## Inosine-5'-monophosphate dehydrogenase (impdh1) in Xenopus tropicalis

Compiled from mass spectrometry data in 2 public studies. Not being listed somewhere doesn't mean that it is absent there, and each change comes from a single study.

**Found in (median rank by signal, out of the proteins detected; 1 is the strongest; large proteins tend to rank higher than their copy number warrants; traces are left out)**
* embryo — #470 of 1900 (1 study)
* back skin — #570 of 2100 (1 study)
* toe tip — #960 of 2300 (1 study)
* toe tip with claw — #1200 of 2100 (1 study)

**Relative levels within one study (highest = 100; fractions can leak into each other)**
* back skin 100, toe tip 34, toe tip with claw 19

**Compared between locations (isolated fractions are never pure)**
* clawless outer toe tips vs back skin [Xenopus tropicalis]: 2.7-fold lower (n=3)
* clawed inner toe tips vs back skin [Xenopus tropicalis]: 4.3-fold lower (n=3)